## Protein changes in human H1688 small cell lung cancer cells overexpressing secreted ADAM12S

ADAM12S is the short, secreted splice form of the metalloproteinase ADAM12, a protease linked to growth-factor signalling, cell migration and invasion in several cancers. H1688 small cell lung cancer cells were transduced with lentivirus carrying either ADAM12S plus ZsGreen or ZsGreen alone and then sorted for fluorescence. The ADAM12S cells were grown in heavy SILAC medium and the control cells in light medium, and the two lysates were mixed and measured together by LC-MS/MS.

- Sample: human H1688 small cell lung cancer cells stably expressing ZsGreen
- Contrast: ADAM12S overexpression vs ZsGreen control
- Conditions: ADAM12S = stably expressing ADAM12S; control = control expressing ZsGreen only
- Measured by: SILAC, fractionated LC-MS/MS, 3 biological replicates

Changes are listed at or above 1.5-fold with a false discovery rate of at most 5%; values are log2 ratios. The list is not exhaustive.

Of 1674 proteins tested, 46 were higher and 51 lower in “ADAM12S” than in “control”.

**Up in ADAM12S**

| gene | protein | log2 fold change | q |
| --- | --- | --- | --- |
| TJP2 | Tight junction protein 2 | +1.6 | 0.01 |
| WBP2 | WW domain-binding protein 2 | +1.4 | 0.01 |
| UBE2Z | Ubiquitin-conjugating enzyme E2 Z | +1.2 | 0.04 |
| GSN | Gelsolin | +1.2 | 0.01 |
| ANXA6 | Annexin A6 | +1.2 | 0.01 |
| HK1 | Hexokinase-1 | +1.1 | 0.02 |
| PYCR3 | Pyrroline-5-carboxylate reductase 3 | +1.0 | 0.03 |
| SRM | Spermidine synthase | +1.0 | 0.02 |
| KPNA2 | Importin subunit alpha-1 | +0.9 | 0.04 |
| DST | Dystonin | +0.9 | 0.04 |
| KTN1 | Kinectin | +0.9 | 0.03 |
| ATP6V1G1 | V-type proton ATPase subunit G 1 | +0.9 | 0.04 |
| PNPO | Pyridoxine-5'-phosphate oxidase | +0.9 | 0.04 |
| SMAD3 | Mothers against decapentaplegic homolog 3 | +0.9 | 0.04 |
| UGDH | UDP-glucose 6-dehydrogenase | +0.8 | 0.03 |
| G6PD | Glucose-6-phosphate 1-dehydrogenase | +0.8 | 0.03 |
| CLTA | Clathrin light chain A | +0.8 | 0.03 |
| PFN2 | Profilin-2 | +0.8 | 0.02 |
| WDR1 | WD repeat-containing protein 1 | +0.8 | 0.02 |
| QDPR | Dihydropteridine reductase | +0.8 | 0.04 |
| TXNRD1 | Thioredoxin reductase 1, cytoplasmic | +0.8 | 0.04 |
| UCHL1 | Ubiquitin carboxyl-terminal hydrolase isozyme L1 | +0.8 | 0.02 |
| TRIP13 | Pachytene checkpoint protein 2 homolog | +0.8 | 0.04 |
| LRRC59 | Leucine-rich repeat-containing protein 59 | +0.8 | 0.03 |
| MPST | 3-mercaptopyruvate sulfurtransferase | +0.7 | 0.04 |
| ACAD9 | Complex I assembly factor ACAD9, mitochondrial | +0.7 | 0.04 |
| ITGA3 | Integrin alpha-3 | +0.7 | 0.04 |
| MTDH | Protein LYRIC | +0.7 | 0.04 |
| NPEPPS | Puromycin-sensitive aminopeptidase | +0.7 | 0.03 |
| MRPL12/SLC25A10 | Large ribosomal subunit protein bL12m | +0.7 | 0.04 |
| PLPBP | Pyridoxal phosphate homeostasis protein | +0.7 | 0.05 |
| AK1 | Adenylate kinase isoenzyme 1 | +0.7 | 0.04 |
| CSRP1 | Cysteine and glycine-rich protein 1 | +0.7 | 0.04 |
| TXNDC17 | Thioredoxin domain-containing protein 17 | +0.7 | 0.04 |
| SLC25A1 | Tricarboxylate transport protein, mitochondrial | +0.7 | 0.04 |
| TPM2 | Tropomyosin beta chain | +0.7 | 0.05 |
| GLOD4 | Glyoxalase domain-containing protein 4 | +0.6 | 0.05 |
| AKR1A1 | Aldo-keto reductase family 1 member A1 | +0.6 | 0.04 |
| GRHPR | Glyoxylate reductase/hydroxypyruvate reductase | +0.6 | 0.04 |
| SPTLC1 | Serine palmitoyltransferase 1 | +0.6 | 0.05 |
| GNPDA1 | Glucosamine-6-phosphate deaminase 1 | +0.6 | 0.05 |
| CAVIN1 | Caveolae-associated protein 1 | +0.6 | 0.04 |
| NME2/NME2P1 | Nucleoside diphosphate kinase B | +0.6 | 0.03 |
| SDHA | Succinate dehydrogenase [ubiquinone] flavoprotein subunit, mitochondrial | +0.6 | 0.04 |
| GDI2 | Rab GDP dissociation inhibitor beta | +0.6 | 0.04 |
| BID | BH3-interacting domain death agonist | +0.6 | 0.05 |

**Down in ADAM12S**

| gene | name | log2 fold change | q |
| --- | --- | --- | --- |
| BASP1 | Brain acid soluble protein 1 | -3.6 | 0.005 |
| SLC3A2 | Amino acid transporter heavy chain SLC3A2 | -1.4 | 0.02 |
| GAGE2E/GAGE12I/GAGE12G/… | G antigen 2E | -1.4 | 0.05 |
| H1-10 | Histone H1.10 | -1.4 | 0.03 |
| CTAG1A | Cancer/testis antigen 1 | -1.4 | 0.03 |
| HSPB1 | Heat shock protein beta-1 | -1.3 | 0.01 |
| ZC3H18 | Zinc finger CCCH domain-containing protein 18 | -1.3 | 0.01 |
| GAGE6/GAGE5 | G antigen 6 | -1.3 | 0.04 |
| HADH | Hydroxyacyl-coenzyme A dehydrogenase, mitochondrial | -1.2 | 0.04 |
| NUDT19 | Acyl-coenzyme A diphosphatase NUDT19 | -1.2 | 0.04 |
| FH | Fumarate hydratase, mitochondrial | -1.2 | 0.01 |
| SLC7A5 | Large neutral amino acids transporter small subunit 1 | -1.1 | 0.04 |
| MDH1 | Malate dehydrogenase, cytoplasmic | -1.0 | 0.02 |
| SLC38A2 | Sodium-coupled neutral amino acid symporter 2 | -1.0 | 0.05 |
| MVD | Diphosphomevalonate decarboxylase | -1.0 | 0.02 |
| GAR1 | H/ACA ribonucleoprotein complex subunit 1 | -1.0 | 0.05 |
| H1-5 | Histone H1.5 | -1.0 | 0.02 |
| DNPH1 | 5-hydroxymethyl-dUMP N-hydrolase | -1.0 | 0.04 |
| PPA2 | Inorganic pyrophosphatase 2, mitochondrial | -0.9 | 0.03 |
| SARS2 | Serine--tRNA ligase, mitochondrial | -0.9 | 0.04 |
| ISYNA1 | Inositol-3-phosphate synthase 1 | -0.9 | 0.05 |
| ITGA6 | Integrin alpha-6 | -0.9 | 0.04 |
| POLR1G | DNA-directed RNA polymerase I subunit RPA34 | -0.9 | 0.04 |
| H1-4/H1-3 | Histone H1.4 | -0.9 | 0.02 |
| ACTBL2 | Beta-actin-like protein 2 | -0.9 | 0.04 |
| SLC4A7 | Sodium bicarbonate cotransporter 3 | -0.9 | 0.04 |
| SOAT1 | Sterol O-acyltransferase 1 | -0.9 | 0.04 |
| GARS1 | Glycine--tRNA ligase | -0.9 | 0.04 |
| ARHGEF2 | Rho guanine nucleotide exchange factor 2 | -0.9 | 0.04 |
| HMGA1 | High mobility group protein HMG-I/HMG-Y | -0.9 | 0.02 |
| PPP1R14B | Protein phosphatase 1 regulatory subunit 14B | -0.8 | 0.04 |
| RFX1 | MHC class II regulatory factor RFX1 | -0.8 | 0.04 |
| FDPS | Farnesyl pyrophosphate synthase | -0.8 | 0.04 |
| HSD17B12 | Very-long-chain 3-oxoacyl-CoA reductase | -0.8 | 0.04 |
| HDGF | Hepatoma-derived growth factor | -0.8 | 0.03 |
| NOSIP | Nitric oxide synthase-interacting protein | -0.8 | 0.04 |
| PPP1R13L | RelA-associated inhibitor | -0.8 | 0.03 |
| NHP2 | H/ACA ribonucleoprotein complex subunit 2 | -0.7 | 0.04 |
| DTD1 | D-aminoacyl-tRNA deacylase 1 | -0.7 | 0.04 |
| EIF6 | Eukaryotic translation initiation factor 6 | -0.7 | 0.03 |
| AIMP1 | Aminoacyl tRNA synthase complex-interacting multifunctional protein 1 | -0.7 | 0.04 |
| TMPO | Lamina-associated polypeptide 2, isoform alpha | -0.7 | 0.04 |
| FUS | RNA-binding protein FUS | -0.7 | 0.03 |
| AARS1 | Alanine--tRNA ligase, cytoplasmic | -0.7 | 0.04 |
| ETHE1 | Persulfide dioxygenase ETHE1, mitochondrial | -0.7 | 0.04 |
| HPDL | 4-hydroxyphenylpyruvate dioxygenase-like protein | -0.7 | 0.04 |
| DARS2 | Aspartate--tRNA ligase, mitochondrial | -0.7 | 0.04 |
| AIMP2 | Aminoacyl tRNA synthase complex-interacting multifunctional protein 2 | -0.6 | 0.04 |
| DKC1 | H/ACA ribonucleoprotein complex subunit DKC1 | -0.6 | 0.04 |
| HDGFL2 | Hepatoma-derived growth factor-related protein 2 | -0.6 | 0.04 |
| CDC5L | Cell division cycle 5-like protein | -0.6 | 0.04 |

Several amino acid transporters (SLC7A5, SLC3A2, SLC38A2) and tRNA synthetases (GARS1, SARS2, DARS2, with AIMP1) are lower with ADAM12S, a set of genes that is typically controlled together by amino acid stress signalling. The cancer/testis antigens GAGE and CTAG1A are also lower and BASP1 falls strongly, while SMAD3, tight junction protein 2 and integrin alpha-3 rise. The two lines are separately transduced populations, each grown in only one isotope label, so some differences may reflect drift between cell populations rather than ADAM12S itself.